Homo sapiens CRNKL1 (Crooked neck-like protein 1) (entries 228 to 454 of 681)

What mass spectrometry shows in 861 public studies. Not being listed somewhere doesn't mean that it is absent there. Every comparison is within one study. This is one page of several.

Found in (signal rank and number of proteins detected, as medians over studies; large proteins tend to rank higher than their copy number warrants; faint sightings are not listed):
• HSMM-C3 cells	#1800 of 4100 (1 study)
• retinal pigment epithelium	#2400 of 7100 (1 study)
• HepAD38 cells	#1900 of 4400 (1 study)
• mammary epithelial and breast cancer cell lines	#1800 of 4300 (1 study)
• double-positive cells	#2100 of 5800 (1 study)
• HaCaT cells	#2400 of 7100 (4 studies, 1300 to 3600)
• CCRF-CEM cells	#1700 of 3600 (1 study)
• lung	#2800 of 9800 (2 studies, 1500 to 4100)
• HEK293T cells	#2100 of 5600 (36 studies, middle half 1700 to 2500)
• PL-21 cells	#2100 of 5700 (1 study)
• cancer-associated fibroblasts	#2300 of 6700 (2 studies, 1700 to 3000)
• CD8+ CAR-T cells	#2300 of 6400 (1 study)
• memory T cells	#2100 of 5500 (1 study)
• KM12 cells	#2100 of 5500 (2 studies, 1300 to 2900)
• MDA-MB-231 cells	#2100 of 5300 (26 studies, middle half 1700 to 2500)
• MelJuSo cells	#2000 of 5000 (2 studies, 1700 to 2400)
• RPMI-8226 cells	#2200 of 6200 (2 studies, 1400 to 3100)
• HLE-B3 cells	#2000 of 4600 (1 study)
• A549 cells (Homo sapiens with Severe acute respiratory syndrome coronavirus 2)	#2200 of 6000 (2 studies, 1900 to 2500)
• fibroblasts (Homo sapiens with human cytomegalovirus)	#2300 of 6600 (1 study)
• HepG2 cells	#2200 of 6000 (20 studies, middle half 1700 to 2500)
• CHP-212 cells	#1300 of 1900 (1 study)
• PC-3 and PC-3M cells	#1500 of 2600 (1 study)
• mobilized peripheral blood CD34+ cells	#2700 of 8300 (1 study)
• PLB-985 cells	#2200 of 5900 (1 study)
• ARPE-19 cells	#2400 of 6600 (2 studies, 1700 to 3000)
• LX-2 cells	#2500 of 7300 (2 studies, 2200 to 2800)
• HT-29 cells	#2500 of 7500 (5 studies, 1100 to 3900)
• BE(2)-C cells	#2500 of 7400 (1 study)
• osteoblasts	#2500 of 7100 (1 study)
• OCI-AML5 cells	#2200 of 5900 (1 study)
• NCI-H23 cells	#2200 of 5400 (2 studies, 1300 to 3100)
• LUHMES cells	#2000 of 4700 (2 studies, 2000 to 2100)
• UM-UC-3 cells	#1900 of 4100 (2 studies, 1700 to 2100)
• OVCAR-8 cells	#2400 of 6300 (2 studies, 1100 to 3700)
• MD55A3 cells	#2600 of 7700 (1 study)
• A2780 cells	#2600 of 7300 (3 studies, 2500 to 2900)
• KG-1 cells	#2300 of 6000 (1 study)
• Burkitt lymphoma tumor	#2100 of 4900 (1 study)
• transplanted colon organoids	#2100 of 4700 (1 study)
• Expi293F cells	#1700 of 3400 (1 study)
• RS4;11 cells	#2300 of 5800 (1 study)
• pleura	#2200 of 5500 (1 study)
• lymphoma cell lines	#2900 of 9100 (1 study)
• diffuse intrinsic pontine glioma cells	#1500 of 2600 (1 study)
• skin fibroblasts	#2100 of 4900 (2 studies, 1600 to 2600)
• ERα-CALUX cells	#2100 of 4700 (1 study)
• thymus	#1700 of 3100 (1 study)
• A431 cells	#2700 of 8000 (2 studies)
• iPSC-derived macrophages	#2600 of 7200 (2 studies, 2200 to 2900)
• lung adenocarcinoma cells	#2600 of 7100 (2 studies, 820 to 4300)
• AGS cells	#2200 of 5300 (3 studies, 2200 to 2500)
• leukemic stem/progenitor cells	#2700 of 7800 (1 study)
• THP-1 macrophages	#2300 of 5600 (3 studies, 2100 to 3200)
• AML cells	#2400 of 6000 (3 studies, 1900 to 2600)
• Kasumi-1 cells	#2200 of 5200 (2 studies, 2100 to 2300)
• urothelial tumor cells	#1900 of 3700 (1 study)
• OE33 cells	#2100 of 4600 (2 studies, 1600 to 2500)
• hTERT RPE-1 cells	#2700 of 7800 (2 studies, 1500 to 3900)
• SKM-1 cells	#2400 of 6000 (1 study)
• MNT-1 cells	#2300 of 5800 (2 studies, 1600 to 3000)
• EOL-1 cells	#2400 of 5900 (1 study)
• U2OS cells	#2200 of 5000 (17 studies, middle half 1500 to 2600)
• nasal mucosa	#2000 of 4000 (1 study)
• naive pluripotent stem cells	#2000 of 4300 (1 study)
• OMM2.3 cells	#1800 of 3300 (1 study)
• RD cells (Homo sapiens with Enterovirus A71)	#1600 of 2600 (1 study)
• cerebral organoids	#2400 of 6100 (6 studies, 1600 to 3400)
• OVCAR-3 cells	#2900 of 8700 (2 studies, 1800 to 4000)
• OCI-AML2 cells	#2300 of 5200 (2 studies, 2100 to 2400)
• AsPC-1 cells	#2600 of 6700 (1 study)
• K562 cells	#2600 of 6900 (17 studies, middle half 1800 to 3300)
• bone marrow mesenchymal stem cells	#2300 of 5500 (2 studies, 2000 to 2700)
• DAOY cells	#2400 of 5900 (2 studies, 2000 to 2900)
• colorectal adenoma	#2500 of 6300 (2 studies, 1700 to 3300)
• KG-1a cells	#2400 of 6000 (1 study)
• dermal microvascular endothelial cells	#2600 of 6700 (2 studies, 1700 to 3500)
• LS174T cells	#2500 of 6000 (1 study)
• HPNE cells	#2200 of 4900 (1 study)
• pluripotent stem cells	#2400 of 5600 (1 study)
• SEM cells	#2900 of 8100 (1 study)
• H4 cells	#2300 of 5100 (1 study)
• low-grade serous ovarian cancer cells	#1900 of 3400 (1 study)
• SD-1 cells	#2400 of 5700 (1 study)
• prostate tumor orthograft (Homo sapiens with Mus musculus)	#1800 of 3000 (1 study)
• HEL92.1.7 cells	#2500 of 5800 (1 study)
• H9 embryonic stem cells	#2200 of 4600 (1 study)
• low-density neutrophils	#1900 of 3200 (1 study)
• neural stem cells	#3000 of 8400 (2 studies, 2600 to 3500)
• MCF10A cells	#2700 of 6800 (6 studies, 900 to 4700)
• WM239A cells	#2800 of 7200 (1 study)
• peripheral blood leukocytes	#2100 of 4100 (1 study)
• PC-3 cells	#2700 of 6400 (9 studies, middle half 2300 to 3600)
• SK-MEL-239 cells	#2300 of 4700 (1 study)
• LOUCY cells	#2000 of 3600 (1 study)
• heart	#1800 of 2800 (1 study)
• iPS cells	#2100 of 3800 (4 studies, 1800 to 3700)
• IMR-32 cells	#1900 of 3200 (1 study)
• SET-2 cells	#2600 of 5900 (1 study)
• AC16 cells	#2700 of 6500 (2 studies)
• LN-229 cells	#1800 of 2900 (1 study)
• kidney organoids	#2200 of 4200 (1 study)
• H1299 cells	#2900 of 7300 (3 studies, 2000 to 4200)
• MOLM-13 cells	#2600 of 5800 (3 studies, 2100 to 2700)
• HPB-ALL cells	#1900 of 3200 (1 study)
• skeletal muscle fibers	#1900 of 3200 (1 study)
• HEK293T cells (Homo sapiens with Severe acute respiratory syndrome coronavirus 2)	#2400 of 5200 (1 study)
• JHOC-5 cells	#2800 of 6900 (2 studies, 2600 to 3000)
• monocytes	#1800 of 2800 (1 study)
• brain microvascular endothelial cells	#2500 of 5300 (3 studies, 2300 to 2800)
• Mono-Mac-6 cells	#2600 of 6000 (1 study)
• Huh1 cells	#2600 of 5900 (2 studies, 2400 to 2800)
• T cells	#2200 of 4200 (4 studies, 1700 to 2700)
• MV4-11 cells	#2800 of 6700 (5 studies, 2100 to 3500)
• U-87 MG cells	#3100 of 7900 (2 studies, 2400 to 3700)
• keratinocytes	#2200 of 4300 (3 studies, 190 to 3200)
• HFFF2 cells	#2800 of 6700 (1 study)
• iPSC-derived retinal pigment epithelium	#3000 of 7600 (1 study)
• intermediate monocytes	#2200 of 4100 (1 study)
• PEER cells	#2000 of 3400 (1 study)
• esophagus	#2700 of 5900 (2 studies, 2600 to 2800)
• SW48 cells	#2000 of 3400 (1 study)
• P12-ICHIKAWA cells	#2000 of 3300 (1 study)
• SeAx cells	#2100 of 3500 (1 study)
• Calu-3 cells	#3000 of 7400 (2 studies, 2100 to 3900)
• MFM223 and MDA-MB-231 cells	#2900 of 6900 (1 study)
• breast tumor	#2400 of 4700 (4 studies, 2000 to 2800)
• SK-N-BE(2)-C cells	#2400 of 4700 (1 study)
• monocytes (Homo sapiens with Zika virus)	#1900 of 2800 (1 study)
• EGI-1 cells	#2700 of 5800 (1 study)
• SK-MEL-2 cells	#2900 of 6600 (1 study)
• KM12C cells	#2900 of 6800 (1 study)
• Ewing sarcoma cells	#3000 of 7300 (1 study)
• breast	#2900 of 6600 (2 studies, 1700 to 4100)
• astrocytes (Homo sapiens with Human immunodeficiency virus 1 with Severe acute respiratory syndrome coronavirus 2)	#2700 of 5600 (1 study)
• glioblastoma cells	#2900 of 6800 (4 studies, 2100 to 4700)
• MOLT-16 cells	#2100 of 3400 (1 study)
• HPAF-II cells	#2500 of 4900 (1 study)
• ovarian carcinoma	#2400 of 4400 (1 study)
• SW1990 cells	#3000 of 7000 (1 study)
• iPSC-derived cardiomyocytes	#2900 of 6400 (4 studies, 1600 to 3500)
• liver	#2900 of 6500 (2 studies, 2900 to 3000)
• astrocytes	#2700 of 5600 (1 study)
• colon cancer cells	#2900 of 6100 (1 study)
• iPSC-derived astrocytes (Homo sapiens with JC polyomavirus)	#3200 of 7600 (1 study)
• liver sinusoidal endothelial cells	#3000 of 6800 (1 study)
• exocrine pancreas parenchyma	#2800 of 5900 (1 study)
• MM6 cells	#2800 of 5900 (1 study)
• cortical organoids	#2600 of 4900 (3 studies, 2400 to 2700)
• OVSAHO cells	#2600 of 5000 (1 study)
• pancreas	#2900 of 6300 (2 studies, 1800 to 4000)
• induced regulatory T cells	#2200 of 3500 (1 study)
• H1792 cells	#2000 of 2900 (1 study)
• WPMY-1 cells	#2000 of 3100 (1 study)
• midbrain organoids	#2900 of 6300 (1 study)
• NCI-H2030 cells	#2800 of 5600 (2 studies, 2100 to 3500)
• KARPAS-45 cells	#2100 of 3400 (1 study)
• activated CD4+ T cells	#2200 of 3400 (1 study)
• ML-2 cells	#2800 of 5800 (1 study)
• synovial membrane	#3100 of 7000 (1 study)
• EBC-1 cells	#3100 of 7100 (1 study)
• prostate cancer organoids	#3200 of 7100 (1 study)
• Panc-1 cells	#3000 of 6600 (5 studies, 2400 to 3900)
• iPSC-derived endothelial cells	#3100 of 6700 (1 study)
• astrocytes (Homo sapiens with Severe acute respiratory syndrome coronavirus 2)	#2800 of 5600 (1 study)
• LNCaP cells	#3000 of 6300 (5 studies, 2600 to 3200)
• Merkel cell carcinoma xenograft tumor (Homo sapiens with Mus musculus)	#3900 of 11000 (1 study)
• SKOV3-IP1 cells	#3000 of 6300 (1 study)
• Capan-2 cells	#2700 of 4900 (1 study)
• A549-ACE2 cells (Homo sapiens with Severe acute respiratory syndrome-related coronavirus)	#2600 of 4800 (1 study)
• Ramos cells	#2500 of 4500 (3 studies, 2200 to 2800)
• HSB-2 cells	#2200 of 3300 (1 study)
• HK-2 cells	#2600 of 4600 (2 studies, 2400 to 2800)
• mesenchymal stem cells	#3200 of 6900 (2 studies, 3000 to 3300)
• pancreatic tumor	#3500 of 8200 (2 studies, 3000 to 3900)
• H441 cells	#3300 of 7600 (3 studies, 1600 to 3500)
• SUP-T1 cells	#2100 of 3100 (1 study)
• CD34+ bone marrow cells	#2400 of 4100 (1 study)
• patient-derived tumoroids	#3100 of 6600 (1 study)
• blood neutrophils	#2600 of 4700 (2 studies, 2400 to 2800)
• IGROV1 cells	#2800 of 5200 (1 study)
• ES-2 cells	#2700 of 4800 (1 study)
• A549 cells (Homo sapiens with Influenza B virus)	#2800 of 5300 (1 study)
• AMO-1 cells	#2800 of 5300 (1 study)
• regulatory T cells	#2200 of 3100 (1 study)
• iPSC-derived neurons	#3200 of 6800 (6 studies, 1300 to 4600)
• metastatic pancreatic ductal adenocarcinoma tumor	#3300 of 7000 (1 study)
• hESC-derived organoids	#3300 of 7200 (1 study)
• 2-cell embryo	#3100 of 6100 (1 study)
• pancreatic islets	#3000 of 5800 (2 studies, 2900 to 3100)
• A1847 cells	#2600 of 4400 (1 study)
• chronic lymphocytic leukemia cells	#2500 of 4000 (2 studies, 2300 to 2600)
• NCI-H838 cells	#2200 of 3100 (1 study)
• HCT-15 cells	#2900 of 5400 (1 study)
• NIH:OVCAR-3 cells	#2800 of 4900 (1 study)
• colon goblet cells	#3200 of 6800 (1 study)
• iPSC-derived astrocytes	#3300 of 6800 (2 studies, 2800 to 3700)
• HPAC cells	#3100 of 6100 (1 study)
• HEK293A cells	#2600 of 4400 (1 study)
• valve interstitial cells	#3500 of 7600 (1 study)
• MUTZ-3 cells	#2600 of 4200 (1 study)
• LM3 cells	#2900 of 5300 (1 study)
• NT2-D1 cells	#2800 of 4800 (1 study)
• OCI-AML3 cells	#2600 of 4300 (3 studies, 2400 to 2700)
• HFFF-TERT fibroblasts	#3300 of 6900 (2 studies, 2900 to 3700)
• iPSC-derived podocytes	#2300 of 3400 (1 study)
• HFFF-TERT fibroblasts (Homo sapiens with Vaccinia virus)	#3400 of 6900 (2 studies, 3000 to 3700)
• pancreatic stroma	#2900 of 5300 (1 study)
• CuFi-5 cells	#2400 of 3700 (1 study)
• RPTEC/TERT1 cells	#2500 of 4000 (1 study)
• iPSC-derived cardiomyocyte differentiation culture	#2700 of 4400 (1 study)
• pericytes	#3300 of 6500 (1 study)
• teratoma	#2400 of 3400 (1 study)
• oral squamous cell carcinoma	#2700 of 4600 (1 study)
• ovarian tumor	#3500 of 7300 (3 studies, 2300 to 4700)
• exocrine pancreas	#3100 of 5800 (2 studies, 2900 to 3300)
• vertebra bone marrow	#3000 of 5400 (1 study)
• DLD-1 cells	#2500 of 3800 (9 studies, middle half 1900 to 2800)
• ChiPS4 cells	#2500 of 3900 (1 study)
• C3A cells	#2400 of 3400 (1 study)
• adrenal gland	#3400 of 6900 (2 studies, 3000 to 3800)
• HUVEC	#3600 of 7500 (4 studies, 3000 to 4200)
• melanoma	#3600 of 7400 (2 studies, 3200 to 3900)
• bone marrow stromal stem cells	#2500 of 3700 (1 study)
• SK-HEP-1 cells	#2500 of 3600 (1 study)
• KMS-34 cells	#2900 of 4700 (1 study)
• articular chondrocytes	#3600 of 7200 (1 study)